**Mus musculus Gnpnat1, Glucosamine 6-phosphate N-acetyltransferase [Q9JK38]**

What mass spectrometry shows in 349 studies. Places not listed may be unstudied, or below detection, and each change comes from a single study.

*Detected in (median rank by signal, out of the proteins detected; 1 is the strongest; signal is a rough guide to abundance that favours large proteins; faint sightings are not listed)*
- pancreas [rank 940 of 7000 (3 studies, 870 to 990)]
- pancreatic cancer organoids [rank 930 of 5100 (1 study)]
- large intestine [rank 1100 of 7300 (1 study)]
- round spermatids [rank 1100 of 6100 (2 studies, 730 to 1500)]
- pericytes [rank 1000 of 5000 (1 study)]
- morula [rank 910 of 3300 (3 studies, 900 to 2300)]
- liver [rank 1100 of 4800 (80 studies, middle half 900 to 1500)]
- calvarial osteoblasts [rank 1100 of 4800 (1 study)]
- spermatogonia [rank 1300 of 5900 (2 studies, 1200 to 1500)]
- Paneth cells [rank 1200 of 4600 (1 study)]
- Paneth cells (Mus musculus with Salmonella enterica) [rank 1200 of 4600 (1 study)]
- cecum [rank 1200 of 4200 (1 study)]
- gastruloids [rank 1300 of 5000 (1 study)]
- pluripotent stem cells [rank 1600 of 7000 (1 study)]
- BV-2 cells [rank 1500 of 6200 (3 studies, 1500 to 2200)]
- primary myoblasts [rank 1500 of 6000 (1 study)]
- intestinal epithelial cells [rank 1700 of 7300 (1 study)]
- proximal colon [rank 1600 of 5900 (1 study)]
- embryonic stem cells [rank 1500 of 5000 (24 studies, middle half 1400 to 2300)]
- reprogrammed hepatocytes [rank 1300 of 3800 (1 study)]
- oocytes and preimplantation embryos [rank 1100 of 2600 (1 study)]
- lung fibroblasts [rank 1800 of 7100 (1 study)]
- Th17 cells [rank 1200 of 3100 (1 study)]
- colon [rank 1300 of 3400 (9 studies, middle half 1200 to 1400)]
- distal colon [rank 1700 of 6000 (1 study)]
- iKras PDAC cells [rank 1700 of 5100 (1 study)]
- CD8+ T cells [rank 1900 of 6700 (10 studies, middle half 1500 to 2500)]
- small intestine [rank 1800 of 6000 (2 studies, 1800 to 1900)]
- thymus [rank 2200 of 7800 (3 studies, 2000 to 4500)]
- AML12 cells [rank 1600 of 4100 (3 studies, 970 to 3100)]
- sublingual gland [rank 1600 of 3900 (1 study)]
- spermatocytes [rank 2100 of 7000 (1 study)]
- Hepa 1-6 cells [rank 2000 of 6100 (2 studies, 1200 to 2800)]
- blastocyst [rank 1400 of 3100 (4 studies, 830 to 2900)]
- intestinal organoids [rank 1900 of 5300 (2 studies, 1400 to 2400)]
- testis [rank 2000 of 5900 (7 studies, 1600 to 3300)]
- synovial fluid [rank 1200 of 2000 (1 study)]
- hepatocytes [rank 1900 of 4900 (4 studies, 500 to 3200)]
- 2-cell embryo [rank 1300 of 2200 (1 study)]
- Hoxb8-derived macrophages [rank 2000 of 5100 (2 studies, 1500 to 2500)]
- CD4+ T cells [rank 2300 of 6600 (8 studies, middle half 1500 to 2900)]
- primary hepatocytes [rank 2000 of 4900 (2 studies, 1100 to 2800)]
- embryonic fibroblasts [rank 2200 of 6400 (19 studies, middle half 1700 to 2900)]
- nucleus pulposus [rank 1800 of 4300 (1 study)]
- ileum [rank 2200 of 6100 (1 study)]
- lymph node T cells [rank 2400 of 7000 (1 study)]
- small intestine epithelium [rank 2100 of 4900 (1 study)]
- intestine [rank 2600 of 7600 (3 studies, 1200 to 4400)]
- submandibular gland [rank 1900 of 3900 (1 study)]
- C2C12 cells [rank 2600 of 7200 (1 study)]
- preMegE bone marrow progenitors [rank 2000 of 4200 (1 study)]
- tenocytes [rank 2400 of 6200 (1 study)]
- natural killer cells [rank 2100 of 4600 (2 studies, 1200 to 3000)]
- immortalized bone marrow-derived macrophages [rank 2300 of 5700 (2 studies, 2100 to 2600)]
- Th2 cells [rank 2600 of 7200 (2 studies, 880 to 4400)]
- activated splenocytes [rank 2200 of 5000 (1 study)]
- bone marrow [rank 2700 of 7600 (2 studies, 1900 to 3600)]
- cytotoxic T cells [rank 2600 of 6600 (5 studies, 2500 to 2700)]
- blood progenitor cells [rank 2900 of 8300 (1 study)]
- IMG microglial cells [rank 2800 of 7700 (2 studies, 1700 to 3900)]
- small cell lung cancer cells [rank 2400 of 5700 (1 study)]
- activated B cells [rank 2800 of 7800 (2 studies, 1800 to 3800)]
- jejunum [rank 2400 of 5400 (3 studies, 1600 to 2400)]
- spleen T cells [rank 1900 of 3300 (1 study)]
- bone marrow neutrophils [rank 1900 of 3400 (1 study)]
- 8-cell embryo [rank 2000 of 3900 (2 studies, 1300 to 2700)]
- BMA3.1A7 cells [rank 2400 of 5500 (1 study)]
- pancreatic islets [rank 2500 of 5900 (5 studies, 1600 to 4000)]
- RAW264.7 cells [rank 2400 of 5300 (3 studies, 2100 to 2900)]
- colon epithelial cells [rank 2600 of 5800 (4 studies, 2100 to 3300)]
- γδT17 cells [rank 2700 of 6100 (1 study)]
- cancer-associated fibroblasts [rank 2600 of 5500 (1 study)]
- 3T3-L1 adipocytes [rank 1900 of 3000 (1 study)]
- kidney [rank 2700 of 5900 (17 studies, middle half 2000 to 2900)]
- hematopoietic progenitor cells [rank 2800 of 6600 (1 study)]
- naive CD4+ T cells [rank 1900 of 3100 (1 study)]
- subcutaneous white adipose tissue [rank 2700 of 6100 (3 studies, 2700 to 2900)]
- Pfa1 embryonic fibroblasts [rank 1900 of 2800 (1 study)]
- B16-F10 cells [rank 3000 of 7400 (1 study)]
- embryo head [rank 3000 of 7400 (1 study)]
- RAW264.7 cells (Mus musculus with Streptococcus suis) [rank 1900 of 2800 (1 study)]
- pancreatic epithelial cells [rank 2600 of 5400 (1 study)]
- ovary [rank 3200 of 7900 (1 study)]
- sciatic nerve [rank 2900 of 6700 (2 studies, 2700 to 3200)]
- colon (Mus musculus with Citrobacter rodentium) [rank 2500 of 4700 (1 study)]
- T cells [rank 3000 of 6800 (2 studies, 2100 to 3800)]
- activated CD4+ T cells [rank 2400 of 4600 (2 studies, 2300 to 2600)]
- glomeruli [rank 3500 of 9700 (1 study)]
- cardiac outflow tract [rank 2800 of 6200 (1 study)]
- embryo [rank 2700 of 5700 (1 study)]
- mammary tumor cells [rank 1900 of 2800 (2 studies, 1800 to 2000)]
- preCFU-E bone marrow progenitors [rank 2400 of 4400 (1 study)]
- B cells [rank 3000 of 6800 (2 studies, 2800 to 3200)]
- LLC cells [rank 2700 of 5500 (1 study)]
- NIH-3T3 cells [rank 2400 of 4300 (3 studies, 850 to 4200)]
- somites [rank 3200 of 7500 (1 study)]
- spleen [rank 3400 of 8100 (7 studies, 1700 to 5500)]
- anterior presomitic mesoderm [rank 3300 of 7500 (1 study)]
- stomach [rank 3300 of 7700 (3 studies, 2800 to 3400)]
- brain endothelial cells [rank 3100 of 6400 (2 studies, 2800 to 3400)]
- late 2-cell embryo [rank 2800 of 5200 (2 studies, 2400 to 3200)]
- skin fibroblasts [rank 2900 of 5400 (1 study)]
- B16 cells [rank 3000 of 5600 (1 study)]
- blood myeloid cells [rank 3100 of 6000 (1 study)]
- spinal cord macrophages [rank 3700 of 8400 (1 study)]
- lung adenocarcinoma cells [rank 3000 of 5500 (1 study)]
- Pfa1 cells [rank 2600 of 4100 (1 study)]
- marginal zone B cells [rank 2900 of 4900 (1 study)]
- splenic marginal zone B cells [rank 2900 of 4900 (1 study)]
- epididymal white adipose tissue [rank 3100 of 5500 (4 studies, 2400 to 4000)]
- MutuDC cells [rank 3300 of 6400 (1 study)]
- spleen B cells [rank 3200 of 5900 (2 studies, 3100 to 3300)]
- T-cell blasts [rank 2700 of 4100 (1 study)]
- E0771 cells [rank 3200 of 6000 (1 study)]
- retinal progenitor cells [rank 2900 of 4700 (1 study)]
- brain [rank 3900 of 8800 (2 studies, 1800 to 6100)]
- GT1-7 cells [rank 2600 of 3700 (1 study)]
- podocytes [rank 3600 of 7400 (1 study)]
- lung [rank 3500 of 6800 (8 studies, middle half 3300 to 3700)]
- LM3 cells [rank 3200 of 5800 (1 study)]
- quadriceps muscle [rank 2700 of 4000 (1 study)]
- CLU177 cells [rank 2800 of 4100 (1 study)]
- bone marrow-derived macrophages [rank 3500 of 6300 (5 studies, 2900 to 5400)]
- posterior presomitic mesoderm [rank 3700 of 7400 (1 study)]
- CGR8 cells [rank 3400 of 6000 (1 study)]
- muscle stem cells [rank 3600 of 6900 (1 study)]
- Ba/F3 cells [rank 3300 of 5700 (1 study)]
- skeletal muscle [rank 3800 of 7500 (2 studies, 3400 to 4200)]
- peritoneal macrophages [rank 3600 of 6800 (1 study)]
- neuroblastoma tumor [rank 4000 of 8200 (2 studies, 1900 to 6200)]
- brown adipose tissue [rank 3700 of 7000 (2 studies, 2800 to 4600)]
- head [rank 3400 of 5800 (1 study)]
- paw skin [rank 3800 of 6900 (2 studies, 2800 to 4700)]
- retina [rank 3600 of 6300 (2 studies, 3000 to 4200)]
- gonadal adipose tissue [rank 3700 of 6400 (1 study)]
- preosteoclasts [rank 3500 of 5600 (1 study)]
- fibroblasts [rank 3700 of 6400 (2 studies, 2800 to 4600)]
- spinal cord stem cell cultures [rank 4100 of 7700 (1 study)]
- late 1-cell embryo [rank 3400 of 5200 (2 studies, 3200 to 3500)]
- cultured microglia [rank 3900 of 7000 (1 study)]
- AML cells [rank 3500 of 5600 (1 study)]
- ML-1 cells [rank 3900 of 7000 (1 study)]
- Hoxb8 progenitor cells [rank 3300 of 4800 (1 study)]
- immortalized macrophages [rank 3400 of 4900 (1 study)]
- MEF cells [rank 3400 of 5100 (1 study)]
- soleus muscle [rank 3300 of 4800 (1 study)]
- subcutaneous adipose tissue [rank 4500 of 8700 (1 study)]
- microglia [rank 3800 of 6000 (4 studies, 1300 to 4200)]
- visceral adipose tissue [rank 4600 of 8700 (1 study)]
- splenic red pulp macrophages [rank 3900 of 6400 (1 study)]
- NSC-34 cells [rank 3900 of 6300 (1 study)]
- thoracic aorta [rank 4400 of 7900 (1 study)]
- MII oocytes [rank 3600 of 5200 (2 studies, 3400 to 3700)]
- MIN6 cells [rank 4600 of 8300 (1 study)]
- dorsal root ganglion [rank 4800 of 8800 (2 studies, 4500 to 5100)]
- kidney glomerulus [rank 4900 of 8800 (1 study)]
- mast cells [rank 4400 of 6600 (1 study)]
- gonadal white adipocytes [rank 4800 of 7600 (1 study)]
- pancreatic cancer cells [rank 4700 of 7100 (1 study)]

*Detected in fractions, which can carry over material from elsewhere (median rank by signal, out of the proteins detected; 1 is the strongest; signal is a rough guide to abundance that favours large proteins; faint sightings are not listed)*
- embryonic stem cells, nucleus [rank 660 of 4200 (1 study)]
- liver, cytoplasm [rank 930 of 6600 (1 study)]
- bone marrow, cytoplasm [rank 1600 of 7300 (1 study)]
- C2C12 cells, cytoplasm [rank 2100 of 6900 (1 study)]

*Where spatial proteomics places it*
- cytoplasm (UniProt gives Golgi and endosome membrane) [liver]

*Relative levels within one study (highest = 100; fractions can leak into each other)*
- morula 100, blastocyst 71, 8-cell embryo 71, 4-cell embryo 52, down to MII oocytes 38
- BV-2 cells 100, microglia 12, cultured microglia 10
- liver 100, kidney 34, brain 15
- large intestine 100, liver 81, small intestine 60, kidney 32, down to brain 9
- paw skin 100, sciatic nerve 98, dorsal root ganglion 52, dorsal spinal cord 46
- fractions of neural stem cells: cytosol 100, whole 43, nucleus 8
- fractions of 4T1 cells: small extracellular vesicles 100, large extracellular vesicles 45, blebbisomes 31, 2800 g pellet 25, down to motile vesicles 12

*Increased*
- TLR9 ligand added vs none, in wild-type B cells stimulated with anti-IgM and anti-CD40 [splenic CD23+ B cells from mice, purified and stimulated in vitro]: 1.6x (n=4)
- TLR9 ligand added vs none, in Rock1 knockout B cells stimulated with anti-IgM and anti-CD40 [splenic CD23+ B cells from mice, purified and stimulated in vitro]: 1.6x (n=4)
- blastocyst vs full-grown oocyte [blastocysts from C57BL/6J female x PWK/PhJ male mice, cultured in vitro from 8-cell embryos vs full-grown oocytes of C57BL/6J female mice]: quantified only in Blastocyst (n=2)
- leukemia with heterozygous mutant IL7R vs control pro/pre-B cells [sorted CD45-intermediate B220-intermediate IgM-negative pro- and pre-B cell precursors from bone marrow of mice]: 2x (n=3)
- ZNG1 mutant vs wild type, both with Beng50 [cultured mouse cells with mutant ZNG1 vs cultured mouse cells with wild-type ZNG1]: 1.7x (n=4)
- Usp30 knockout vs wild type, IL-2 maintained [in vitro activated cytotoxic T lymphocytes from mouse, maintained in IL-2]: 1.7x (n=4)
- Usp30 knockout vs wild type, both restimulated with anti-CD3 for 4.5 h [in vitro activated cytotoxic T lymphocytes from mouse, maintained in IL-2]: 1.9x (n=4)
- Usp30 knockout vs wild type, both restimulated with anti-CD3 for 4.5 h plus cycloheximide [in vitro activated cytotoxic T lymphocytes from mouse, maintained in IL-2]: 1.7x (n=4)
- day 3 vs day 0 of reprogramming, wild-type [mouse embryonic fibroblasts and early iPSC colonies during reprogramming with Yamanaka factors]: 2.7x (n=3)
- day 3 vs day 0 of reprogramming, CYLD-deficient [mouse embryonic fibroblasts and early iPSC colonies during reprogramming with Yamanaka factors]: 2.4x (n=3)
- muscle-specific Taz knockout vs wild type, both on high-fat control diet [gastrocnemius muscle of adult male mice]: 1.5x (n=5)
- ethanol vs untreated, in wild-type cells [mouse kidney medullary (KM) cells]: quantified only in WT EtOH (n=3)
- 8F mini-oocytes (day 21) vs in vivo fully grown oocytes [oocyte-like cells (mini-oocytes) induced in culture from mouse embryonic stem cells vs fully grown oocytes collected from ovaries of mice]: 2.2x (n=3)
- 24 h activation with anti-CD3/CD28 vs resting, young mice [naive CD4+ T cells purified from spleens of mice]: 1.5x (n=3)

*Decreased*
- Myc knockout vs control [splenic follicular B cells from mice, sorted and activated in culture with anti-IgM and IL-4 for 24 h]: 1.8x (n=3)
- 4 weeks vs 1 week of age [brain of C57BL/6J mice]: 2.3x (n=9)
- Zbed6 knockout vs wild type [C2C12 mouse myoblast cells]: 1.6x
- DSS colitis day 10 vs healthy [decellularized extracellular matrix of colon from mice]: 3.3x (n=5)
- wild-type C. rodentium-attached cells (6 dpi) vs uninfected [EpCAM+ colonic epithelial cells sorted from distal colon of C57BL/6 mice]: 2x (n=3)
- CRM12 C. rodentium-attached cells (6 dpi) vs uninfected [EpCAM+ colonic epithelial cells sorted from distal colon of C57BL/6 mice]: 1.9x (n=3)
- CYLD-deficient vs wild-type, day 3 of reprogramming [mouse embryonic fibroblasts and early iPSC colonies during reprogramming with Yamanaka factors]: 1.6x (n=3)
- CYLD-deficient vs wild-type, day 4 of reprogramming [mouse embryonic fibroblasts and early iPSC colonies during reprogramming with Yamanaka factors]: 1.6x (n=3)
- NOD vs B6 strain background [mouse embryonic stem cell lines cultured in 2i medium without feeders]: 1.3x (n=9)
- 72 h vs 0 h [mouse embryonic stem cell-derived gastruloids]: 1.7x (n=3)
- 96 h vs 0 h [mouse embryonic stem cell-derived gastruloids]: 2.3x (n=3)
- 120 h vs 0 h [mouse embryonic stem cell-derived gastruloids]: 2.6x (n=3)
- wild-type Citrobacter rodentium infection vs uninfected [intestinal epithelial cells isolated from the colon of mice]: 1.5x (n=2)
- poly(I:C) (10 µg/ml, 24 h) vs untrained [macrophages differentiated in culture from mouse Hoxb8 progenitors with M-CSF]: 1.7x (n=4)
- osmotic stress (sucrose 450 mosm/L, 24 h) vs control medium, both mock transfected [mouse embryonic fibroblast (MEF) cells]: 4.9x (n=5)
- osmotic stress (sucrose 450 mosm/L, 24 h) vs control medium, both Bpgm knockdown [mouse embryonic fibroblast (MEF) cells]: 2.1x (n=5)
- Tekt5 knockout vs wild type [epididymal spermatozoa of adult C57BL/6J mice]: 3.4x (n=3)
- high-fat diet vs control diet [subcutaneous white adipose tissue of adult male C57BL/6 mice]: 2.2x (n=6)
- high-fat diet in low responders vs control diet [subcutaneous white adipose tissue of adult male C57BL/6 mice]: 2.1x (n=5)

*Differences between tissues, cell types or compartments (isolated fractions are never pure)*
- MoVes vs small EVs [extracellular vesicles from mouse 4T1 breast cancer cells]: 7.5x lower (n=3)
- isolated brain endothelial cells vs full brain tissue [Mus musculus]: 2.9x higher (n=4)
- BFP-positive vs reporter-negative cells [FACS-sorted cells from mouse embryonic stem cell-derived gastruloids]: 4.2x higher (n=3)
- GFP-positive vs reporter-negative cells [FACS-sorted cells from mouse embryonic stem cell-derived gastruloids]: 1.7x higher (n=3)
- RFP-positive vs reporter-negative cells [FACS-sorted cells from mouse embryonic stem cell-derived gastruloids]: 2.1x higher (n=3)
- kidney vs brain [Mus musculus]: 2.3x higher (n=2)
- kidney vs liver, ZT4 [Mus musculus nuclear extract]: 1.9x lower (n=3)
- kidney vs liver, ZT10 [Mus musculus nuclear extract]: 3.2x lower (n=3)
- liver vs brain [Mus musculus]: 6.7x higher (n=2)
- lung vs liver, ZT10 [Mus musculus nuclear extract]: 7.9x lower (n=3)
- nucleus vs cytosol [mouse neural stem cells]: 13x lower (n=4)
- preCFU-E vs preMegE, both wild type [Mus musculus]: 1.5x lower (n=3)
- thymus vs spleen [Mus musculus]: 2x lower (n=3)